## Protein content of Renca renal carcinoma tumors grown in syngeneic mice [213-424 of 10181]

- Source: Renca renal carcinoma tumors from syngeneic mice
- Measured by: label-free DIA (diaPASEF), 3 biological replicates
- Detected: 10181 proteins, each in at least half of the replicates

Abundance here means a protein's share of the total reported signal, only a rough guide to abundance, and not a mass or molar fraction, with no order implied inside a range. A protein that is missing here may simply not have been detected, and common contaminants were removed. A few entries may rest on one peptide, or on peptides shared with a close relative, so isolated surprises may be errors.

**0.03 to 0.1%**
Acat1; Acot2; Acot9; Acp3; Actn4; Actr2; Ahcy; Aldh18a1; Aldh1l2; Aldh9a1; Anxa7; Asns; Atp1b1; Atp2a1; Atp5f1c; Atp5me; Atp5mg; Atp5pb; Atp5po; Atp6v0d1; Atp6v1a; Atp6v1b2.
Bsg; C1qbp; C3; Calm1/Calm2/Calm3; Canx; Capza2; Card9; Cat; Cct4; Cct6a; Cct7; Cct8; Cisd1; Clic1; Clta; Cndp2; Cox5b; Cox6b1; Cox7a2; Cox7c; Cstb; Ctsb.
Ctsd; Cyb5b; Cyb5r3; Cyc1; Dars1; Ddt; Ddx39b; Ddx5; Dlat; Dlst; Dnajb11; Dpysl2; Dync1h1; Eef1b; Eftud2; Eif5a; Elavl1; Ephx1; Esd; Etfa; Ethe1; Fbl.
Fdps; Fh; Flna; Fus; Gars1; Gck; Gdi2; Get3; Glud1; Gpx4; H6pd; Hint1; Hk1; Hnrnpa1; Hnrnpd; Hnrnpl; Hnrnpm; Hpx; Hsd17b10; Hyou1; Immt; Iqgap1.
Itgb1; Lasp1; Lgals3; Lman2; Lmnb2; Lrpprc; Mapk1; Mgst1; Mrc1; Mtch2; Mvp; Myh10; Myh11; Myof; Naca; Nap1l1; Nap1l4; Nars1; Ndrg1; Ndufa13; Ndufb7; Ndufs1.
Ndufs2; Ndufs3; Ndufv2; Nemf; Ngp; Oat; Oxct1; Pa2g4; Park7; Pck2; Pdha1; Pdia4; Pfkp; Pgd; Plec; Ppp1cc; Prdx2; Prdx6; Prkcsh; Prph; Psma7; Psmc3.
Psmd8; Psme1; Ptges3; Ptgs1; Pzp; Rab11b; Rab1a; Rab5c; Rac1; Rap1a; Rhoc; Rpl10a; Rpl12; Rpl17; Rpl22; Rpl23; Rpl24; Rpl26; Rpl27; Rpl3; Rpl32; Rpl34.
Rpl35; Rpl36; Rpl37a; Rpl5; Rplp1; Rps10; Rps13; Rps14; Rps15a; Rps19; Rps2; Rps21; Rps23; Rps26; Rps27; Rps4x; Rps5; Rps7; Ryr1; S100a9; Sdha; Sdhb.
Selenbp1; Serpina3k; Set; Slc16a1; Snrpb; Snrpg; Snu13; Sod1; Sod2; Sptan1; Srsf3; Srsf7; Stip1; Stoml3; Stt3a; Syngr2; Taldo1; Tcp1; Tecr; Tmed10; Tmed9; Tnfrsf11b.
Tpm4; Tpt1; Trap1; Tuba3a; Ube2n; Ube2v1; Uqcrc2; Uqcrfs1; Vapb; Vcl; Wdr1; Ybx1; Ywhag; Ywhah.